SDHA – Succinate dehydrogenase [ubiquinone] flavoprotein subunit, mitochondrial in Macaca fascicularis [Q8HXW3]

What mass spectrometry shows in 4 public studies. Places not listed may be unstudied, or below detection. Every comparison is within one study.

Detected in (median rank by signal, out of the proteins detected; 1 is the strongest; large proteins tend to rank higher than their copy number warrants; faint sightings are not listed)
  sperm | no. 27 of 1500 (1 study)
  liver | no. 230 of 4300 (1 study)
  spinal cord | no. 2300 of 5200 (1 study)
  cerebral cortex | no. 2700 of 5300 (1 study)

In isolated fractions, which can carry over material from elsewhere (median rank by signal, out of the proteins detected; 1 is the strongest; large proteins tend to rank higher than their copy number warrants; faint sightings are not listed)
  cerebral cortex, synaptosomes | no. 300 of 7900 (1 study)